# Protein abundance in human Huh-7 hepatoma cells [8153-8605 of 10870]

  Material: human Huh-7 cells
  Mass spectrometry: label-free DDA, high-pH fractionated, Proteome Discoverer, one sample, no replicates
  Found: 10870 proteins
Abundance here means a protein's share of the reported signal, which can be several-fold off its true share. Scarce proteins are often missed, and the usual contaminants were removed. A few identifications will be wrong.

| rank | symbol | share (ppm) |
| --- | --- | --- |
| 8153 | TSTD2 | 2 |
| 8154 | KLF13 | 2 |
| 8155 | MROH6 | 2 |
| 8156 | NAA80 | 2 |
| 8157 | BRWD1 | 2 |
| 8158 | METTL2B | 2 |
| 8159 | LAMA4 | 2 |
| 8160 | ZNF646 | 1.9 |
| 8161 | LARP1B | 1.9 |
| 8162 | GPR39 | 1.9 |
| 8163 | CHN2 | 1.9 |
| 8164 | LIMS2 | 1.9 |
| 8165 | ST3GAL5 | 1.9 |
| 8166 | FBXW2 | 1.9 |
| 8167 | ARMCX5 | 1.9 |
| 8168 | LRP2 | 1.9 |
| 8169 | TNRC6C | 1.9 |
| 8170 | HSF2 | 1.9 |
| 8171 | ZFYVE19 | 1.9 |
| 8172 | RAB30 | 1.9 |
| 8173 | OMA1 | 1.9 |
| 8174 | CDH6 | 1.9 |
| 8175 | MFSD5 | 1.9 |
| 8176 | TMEM260 | 1.9 |
| 8177 | ELF3 | 1.9 |
| 8178 | FANCE | 1.9 |
| 8179 | NUDT14 | 1.9 |
| 8180 | KDM6B | 1.9 |
| 8181 | ARHGEF39 | 1.9 |
| 8182 | CDK14 | 1.9 |
| 8183 | IL4R | 1.9 |
| 8184 | COPZ2 | 1.9 |
| 8185 | TSHZ3 | 1.9 |
| 8186 | PTPN21 | 1.9 |
| 8187 | BHMT2 | 1.9 |
| 8188 | AXIN2 | 1.9 |
| 8189 | NRSN2 | 1.9 |
| 8190 | NRG1 | 1.9 |
| 8191 | ZNF544 | 1.9 |
| 8192 | EN1 | 1.9 |
| 8193 | MGST3 | 1.9 |
| 8194 | TRMT12 | 1.9 |
| 8195 | IL32 | 1.9 |
| 8196 | NYNRIN | 1.9 |
| 8197 | TAF8 | 1.9 |
| 8198 | MT-ND5 | 1.9 |
| 8199 | BCL2L2 | 1.9 |
| 8200 | TGIF1 | 1.9 |
| 8201 | AMOTL1 | 1.9 |
| 8202 | LAMA1 | 1.9 |
| 8203 | INTS15 | 1.9 |
| 8204 | CCDC82 | 1.9 |
| 8205 | RTN1 | 1.9 |
| 8206 | DENND5A | 1.9 |
| 8207 | HEXIM2 | 1.9 |
| 8208 | UBE2J2 | 1.9 |
| 8209 | NPM2 | 1.9 |
| 8210 | CDK2AP1 | 1.9 |
| 8211 | PPP1R35 | 1.9 |
| 8212 | PLEKHM1 | 1.9 |
| 8213 | FAM222B | 1.9 |
| 8214 | SNAPC1 | 1.9 |
| 8215 | IFI30 | 1.9 |
| 8216 | ZMAT3 | 1.9 |
| 8217 | SYBU | 1.9 |
| 8218 | E4F1 | 1.9 |
| 8219 | MAPK11 | 1.9 |
| 8220 | OSER1 | 1.9 |
| 8221 | WDR19 | 1.9 |
| 8222 | FAM110A | 1.9 |
| 8223 | CTSS | 1.9 |
| 8224 | MED9 | 1.9 |
| 8225 | CCNYL1 | 1.9 |
| 8226 | BTG3 | 1.9 |
| 8227 | TNFRSF19 | 1.9 |
| 8228 | ITGB6 | 1.9 |
| 8229 | CAMKMT | 1.9 |
| 8230 | ZNF543 | 1.8 |
| 8231 | EVL | 1.8 |
| 8232 | ESRP1 | 1.8 |
| 8233 | CA4 | 1.8 |
| 8234 | MPC1 | 1.8 |
| 8235 | BTBD10 | 1.8 |
| 8236 | ITGA2B | 1.8 |
| 8237 | KRCC1 | 1.8 |
| 8238 | SEMA7A | 1.8 |
| 8239 | TAF1A | 1.8 |
| 8240 | NIPAL3 | 1.8 |
| 8241 | BMP2 | 1.8 |
| 8242 | SORCS2 | 1.8 |
| 8243 | ROR1 | 1.8 |
| 8244 | SLC6A8 | 1.8 |
| 8245 | ENGASE | 1.8 |
| 8246 | PXMP2 | 1.8 |
| 8247 | OVOL2 | 1.8 |
| 8248 | MINDY1 | 1.8 |
| 8249 | ZBTB14 | 1.8 |
| 8250 | TCP11L2 | 1.8 |
| 8251 | IPPK | 1.8 |
| 8252 | FBXL8 | 1.8 |
| 8253 | E2F8 | 1.8 |
| 8254 | FGFRL1 | 1.8 |
| 8255 | MAFG | 1.8 |
| 8256 | COL11A1 | 1.8 |
| 8257 | RNF130 | 1.8 |
| 8258 | POLR1H | 1.8 |
| 8259 | ZNF784 | 1.8 |
| 8260 | WWP1 | 1.8 |
| 8261 | KCTD1 | 1.8 |
| 8262 | POLE4 | 1.8 |
| 8263 | TPCN2 | 1.8 |
| 8264 | ULBP2 | 1.8 |
| 8265 | PALM3 | 1.8 |
| 8266 | SPATA2 | 1.8 |
| 8267 | TMEM106C | 1.8 |
| 8268 | ARSD | 1.8 |
| 8269 | NDEL1 | 1.8 |
| 8270 | SFXN5 | 1.8 |
| 8271 | SLCO4A1 | 1.8 |
| 8272 | EPHB3 | 1.8 |
| 8273 | ACOT11 | 1.8 |
| 8274 | RNF41 | 1.8 |
| 8275 | PLCL1 | 1.8 |
| 8276 | SENP7 | 1.8 |
| 8277 | REV1 | 1.8 |
| 8278 | AMZ2 | 1.8 |
| 8279 | SLC43A2 | 1.8 |
| 8280 | DIPK1A | 1.8 |
| 8281 | ZNF184 | 1.8 |
| 8282 | FBXL4 | 1.8 |
| 8283 | ARLN | 1.8 |
| 8284 | ARHGAP44 | 1.8 |
| 8285 | PTCD2 | 1.8 |
| 8286 | SSH2 | 1.8 |
| 8287 | ENPEP | 1.8 |
| 8288 | ERAP2 | 1.8 |
| 8289 | ABCA5 | 1.8 |
| 8290 | ZDHHC23 | 1.8 |
| 8291 | RABL2B | 1.8 |
| 8292 | GEN1 | 1.8 |
| 8293 | ABHD15 | 1.8 |
| 8294 | RPGR | 1.8 |
| 8295 | PGAP4 | 1.8 |
| 8296 | UBE2B | 1.8 |
| 8297 | MITF | 1.8 |
| 8298 | ITGB2 | 1.8 |
| 8299 | ZNF697 | 1.8 |
| 8300 | ATP8A1 | 1.8 |
| 8301 | ZNF35 | 1.8 |
| 8302 | PREX1 | 1.8 |
| 8303 | PLEKHA4 | 1.8 |
| 8304 | ATF1 | 1.8 |
| 8305 | NABP1 | 1.8 |
| 8306 | KALRN | 1.8 |
| 8307 | PHYKPL | 1.8 |
| 8308 | PRPF40B | 1.8 |
| 8309 | ARHGEF19 | 1.7 |
| 8310 | KIAA0513 | 1.7 |
| 8311 | MX2 | 1.7 |
| 8312 | FZD7 | 1.7 |
| 8313 | NUS1 | 1.7 |
| 8314 | SLC16A10 | 1.7 |
| 8315 | CEP112 | 1.7 |
| 8316 | GPAT3 | 1.7 |
| 8317 | NFATC4 | 1.7 |
| 8318 | TXNDC16 | 1.7 |
| 8319 | SYT7 | 1.7 |
| 8320 | CPE | 1.7 |
| 8321 | HERPUD2 | 1.7 |
| 8322 | STON2 | 1.7 |
| 8323 | TAF11 | 1.7 |
| 8324 | DHRSX | 1.7 |
| 8325 | GUCD1 | 1.7 |
| 8326 | SLC9A6 | 1.7 |
| 8327 | HOMER2 | 1.7 |
| 8328 | TMEM179B | 1.7 |
| 8329 | KIAA1328 | 1.7 |
| 8330 | SUFU | 1.7 |
| 8331 | PRKD3 | 1.7 |
| 8332 | TCEAL9 | 1.7 |
| 8333 | GPR143 | 1.7 |
| 8334 | LATS2 | 1.7 |
| 8335 | ZNF385A | 1.7 |
| 8336 | MYRIP | 1.7 |
| 8337 | PXDC1 | 1.7 |
| 8338 | ZNF8 | 1.7 |
| 8339 | RBBP8NL | 1.7 |
| 8340 | HECA | 1.7 |
| 8341 | IFT80 | 1.7 |
| 8342 | ZRANB3 | 1.7 |
| 8343 | EID2 | 1.7 |
| 8344 | IDUA | 1.7 |
| 8345 | NXT2 | 1.7 |
| 8346 | ARHGAP23 | 1.7 |
| 8347 | DCLK2 | 1.7 |
| 8348 | SLC2A3 | 1.7 |
| 8349 | BBS2 | 1.7 |
| 8350 | ZNF275 | 1.7 |
| 8351 | CHSY1 | 1.7 |
| 8352 | PAK6 | 1.7 |
| 8353 | OGN | 1.7 |
| 8354 | BLTP1 | 1.7 |
| 8355 | ARHGEF3 | 1.7 |
| 8356 | NPRL2 | 1.7 |
| 8357 | TMEM41A | 1.7 |
| 8358 | PRIMPOL | 1.7 |
| 8359 | PRELID1 | 1.7 |
| 8360 | SPRYD3 | 1.7 |
| 8361 | SLC39A6 | 1.7 |
| 8362 | MST1 | 1.7 |
| 8363 | RAD51B | 1.7 |
| 8364 | GNPDA2 | 1.7 |
| 8365 | CAV2 | 1.7 |
| 8366 | HHEX | 1.7 |
| 8367 | TMEM39B | 1.7 |
| 8368 | AGMO | 1.7 |
| 8369 | LRRC28 | 1.7 |
| 8370 | LBH | 1.7 |
| 8371 | RNFT1 | 1.7 |
| 8372 | MCTP2 | 1.7 |
| 8373 | STX1A | 1.7 |
| 8374 | HPSE | 1.7 |
| 8375 | KIAA1191 | 1.7 |
| 8376 | TLE4 | 1.6 |
| 8377 | EIF5A2 | 1.6 |
| 8378 | ZFYVE27 | 1.6 |
| 8379 | KAT2B | 1.6 |
| 8380 | AADAT | 1.6 |
| 8381 | DDX43 | 1.6 |
| 8382 | DCUN1D2 | 1.6 |
| 8383 | AFMID | 1.6 |
| 8384 | TTYH2 | 1.6 |
| 8385 | TTC39C | 1.6 |
| 8386 | ZKSCAN4 | 1.6 |
| 8387 | TTC39B | 1.6 |
| 8388 | AGR3 | 1.6 |
| 8389 | H1-3 | 1.6 |
| 8390 | GTF2A1 | 1.6 |
| 8391 | CHCHD5 | 1.6 |
| 8392 | JMJD8 | 1.6 |
| 8393 | SNX25 | 1.6 |
| 8394 | GPAM | 1.6 |
| 8395 | ZSCAN5A | 1.6 |
| 8396 | USP46 | 1.6 |
| 8397 | SH3RF3 | 1.6 |
| 8398 | RMI1 | 1.6 |
| 8399 | CREB5 | 1.6 |
| 8400 | RADX | 1.6 |
| 8401 | SETD6 | 1.6 |
| 8402 | HSP90AB4P | 1.6 |
| 8403 | SLC67A1 | 1.6 |
| 8404 | FBN1 | 1.6 |
| 8405 | PGAP1 | 1.6 |
| 8406 | TXNRD3 | 1.6 |
| 8407 | TMEM183A | 1.6 |
| 8408 | SEPTIN5 | 1.6 |
| 8409 | MST1R | 1.6 |
| 8410 | KLHL13 | 1.6 |
| 8411 | HMGXB3 | 1.6 |
| 8412 | HDGFL3 | 1.6 |
| 8413 | TIMP2 | 1.6 |
| 8414 | COMTD1 | 1.6 |
| 8415 | PCDHGC3 | 1.6 |
| 8416 | SMIM1 | 1.6 |
| 8417 | GTF3A | 1.6 |
| 8418 | FOSL2 | 1.6 |
| 8419 | ARL13B | 1.6 |
| 8420 | RNF166 | 1.6 |
| 8421 | RAB22A | 1.6 |
| 8422 | RIC8B | 1.6 |
| 8423 | SIRT7 | 1.6 |
| 8424 | SCN2A | 1.6 |
| 8425 | NEK3 | 1.6 |
| 8426 | CENPK | 1.6 |
| 8427 | ING2 | 1.6 |
| 8428 | HEMK2 | 1.6 |
| 8429 | PANK1 | 1.6 |
| 8430 | TARS3 | 1.6 |
| 8431 | ZNF211 | 1.6 |
| 8432 | ZNF606 | 1.6 |
| 8433 | VGLL1 | 1.6 |
| 8434 | NID2 | 1.6 |
| 8435 | SRF | 1.6 |
| 8436 | CEP164 | 1.6 |
| 8437 | PGS1 | 1.6 |
| 8438 | GID4 | 1.6 |
| 8439 | CPEB2 | 1.6 |
| 8440 | HSPBAP1 | 1.6 |
| 8441 | MAPT | 1.6 |
| 8442 | KMT2E | 1.6 |
| 8443 | ZCRB1 | 1.6 |
| 8444 | TAF4B | 1.6 |
| 8445 | ZNF829 | 1.6 |
| 8446 | HSPB6 | 1.5 |
| 8447 | PLEKHF1 | 1.5 |
| 8448 | C2orf88 | 1.5 |
| 8449 | RWDD2B | 1.5 |
| 8450 | GLT8D2 | 1.5 |
| 8451 | DUSP16 | 1.5 |
| 8452 | REX1BD | 1.5 |
| 8453 | PHOSPHO2 | 1.5 |
| 8454 | ZXDB | 1.5 |
| 8455 | FIRRM | 1.5 |
| 8456 | NR2F1 | 1.5 |
| 8457 | KICS2 | 1.5 |
| 8458 | CDK11A | 1.5 |
| 8459 | BTG1 | 1.5 |
| 8460 | TSTD1 | 1.5 |
| 8461 | SIAE | 1.5 |
| 8462 | PIGN | 1.5 |
| 8463 | ZNF597 | 1.5 |
| 8464 | SLC13A5 | 1.5 |
| 8465 | PABIR2 | 1.5 |
| 8466 | PPP1R3D | 1.5 |
| 8467 | FIGNL2 | 1.5 |
| 8468 | ABTB2 | 1.5 |
| 8469 | LXN | 1.5 |
| 8470 | DVL1 | 1.5 |
| 8471 | CNST | 1.5 |
| 8472 | TBC1D16 | 1.5 |
| 8473 | CEP63 | 1.5 |
| 8474 | DENND4B | 1.5 |
| 8475 | ANKS3 | 1.5 |
| 8476 | TMEM39A | 1.5 |
| 8477 | TUBB4A | 1.5 |
| 8478 | REXO5 | 1.5 |
| 8479 | FOXJ2 | 1.5 |
| 8480 | HYAL2 | 1.5 |
| 8481 | SDHAF3 | 1.5 |
| 8482 | NEIL1 | 1.5 |
| 8483 | SP8 | 1.5 |
| 8484 | C2orf76 | 1.5 |
| 8485 | PRR5 | 1.5 |
| 8486 | PHF20 | 1.5 |
| 8487 | MCUB | 1.5 |
| 8488 | CEP128 | 1.5 |
| 8489 | CRACR2A | 1.5 |
| 8490 | ZNF446 | 1.5 |
| 8491 | CDIN1 | 1.5 |
| 8492 | CAPN13 | 1.5 |
| 8493 | MEST | 1.5 |
| 8494 | ANK1 | 1.5 |
| 8495 | TBXAS1 | 1.5 |
| 8496 | PRXL2B | 1.5 |
| 8497 | ATF6 | 1.5 |
| 8498 | FAM117B | 1.5 |
| 8499 | SYT1 | 1.5 |
| 8500 | RECK | 1.5 |
| 8501 | ZNF696 | 1.5 |
| 8502 | ERVMER34-1 | 1.5 |
| 8503 | AMN1 | 1.5 |
| 8504 | DHDDS | 1.5 |
| 8505 | LTBP3 | 1.5 |
| 8506 | SLCO2B1 | 1.5 |
| 8507 | ZNF823 | 1.5 |
| 8508 | RNF8 | 1.5 |
| 8509 | ADAMTS1 | 1.5 |
| 8510 | ZNF608 | 1.5 |
| 8511 | AEN | 1.5 |
| 8512 | ZNF777 | 1.5 |
| 8513 | KIAA0319 | 1.5 |
| 8514 | ZNF521 | 1.5 |
| 8515 | NGEF | 1.5 |
| 8516 | KLHL18 | 1.5 |
| 8517 | ZNF335 | 1.5 |
| 8518 | MUC15 | 1.5 |
| 8519 | TRIM37 | 1.5 |
| 8520 | KLF4 | 1.5 |
| 8521 | FHDC1 | 1.5 |
| 8522 | ALG14 | 1.5 |
| 8523 | GFOD2 | 1.5 |
| 8524 | TRAK2 | 1.5 |
| 8525 | TULP3 | 1.5 |
| 8526 | NR5A2 | 1.5 |
| 8527 | TBX3 | 1.5 |
| 8528 | PRKCE | 1.5 |
| 8529 | GET1 | 1.5 |
| 8530 | INVS | 1.5 |
| 8531 | SLC7A7 | 1.5 |
| 8532 | ALDH8A1 | 1.5 |
| 8533 | SLC5A1 | 1.5 |
| 8534 | ZSCAN2 | 1.5 |
| 8535 | E2F1 | 1.5 |
| 8536 | TVP23B | 1.4 |
| 8537 | RNPEPL1 | 1.4 |
| 8538 | RAP2A | 1.4 |
| 8539 | GTF2IRD1 | 1.4 |
| 8540 | MTMR11 | 1.4 |
| 8541 | RXYLT1 | 1.4 |
| 8542 | GYG2 | 1.4 |
| 8543 | CHMP4C | 1.4 |
| 8544 | MYNN | 1.4 |
| 8545 | RASSF3 | 1.4 |
| 8546 | ZNF319 | 1.4 |
| 8547 | CLCN2 | 1.4 |
| 8548 | SNX19 | 1.4 |
| 8549 | TLR3 | 1.4 |
| 8550 | ZNF594 | 1.4 |
| 8551 | EPHA3 | 1.4 |
| 8552 | BNC2 | 1.4 |
| 8553 | OAS1 | 1.4 |
| 8554 | KIAA1549 | 1.4 |
| 8555 | TMC4 | 1.4 |
| 8556 | LUM | 1.4 |
| 8557 | POLQ | 1.4 |
| 8558 | NPW | 1.4 |
| 8559 | TCF7L1 | 1.4 |
| 8560 | SRSF8 | 1.4 |
| 8561 | TMEM102 | 1.4 |
| 8562 | MPV17 | 1.4 |
| 8563 | CRCP | 1.4 |
| 8564 | CXCL16 | 1.4 |
| 8565 | TC2N | 1.4 |
| 8566 | TCAIM | 1.4 |
| 8567 | ZNF430 | 1.4 |
| 8568 | TCEAL3 | 1.4 |
| 8569 | KLHL20 | 1.4 |
| 8570 | ATP2A3 | 1.4 |
| 8571 | BRF2 | 1.4 |
| 8572 | RNF17 | 1.4 |
| 8573 | NACAD | 1.4 |
| 8574 | NEIL2 | 1.4 |
| 8575 | TICAM1 | 1.4 |
| 8576 | MANBAL | 1.4 |
| 8577 | GPR108 | 1.4 |
| 8578 | EDEM1 | 1.4 |
| 8579 | LMF1 | 1.4 |
| 8580 | CALML4 | 1.4 |
| 8581 | TSPYL4 | 1.4 |
| 8582 | ZNF708 | 1.4 |
| 8583 | SLC41A3 | 1.4 |
| 8584 | ITGA9 | 1.4 |
| 8585 | LYSMD2 | 1.4 |
| 8586 | CRISPLD1 | 1.4 |
| 8587 | DEGS2 | 1.4 |
| 8588 | KSR1 | 1.4 |
| 8589 | GCNT3 | 1.4 |
| 8590 | ITGBL1 | 1.4 |
| 8591 | LRP12 | 1.4 |
| 8592 | SENP8 | 1.4 |
| 8593 | CNKSR2 | 1.4 |
| 8594 | BTN3A2 | 1.4 |
| 8595 | HEPH | 1.4 |
| 8596 | TRIM45 | 1.4 |
| 8597 | UGT1A6 | 1.4 |
| 8598 | BSCL2 | 1.4 |
| 8599 | MFSD14B | 1.4 |
| 8600 | ETAA1 | 1.4 |
| 8601 | RNF216 | 1.4 |
| 8602 | PODXL2 | 1.4 |
| 8603 | ADGRL1 | 1.4 |
| 8604 | ZNF124 | 1.4 |
| 8605 | PERP | 1.3 |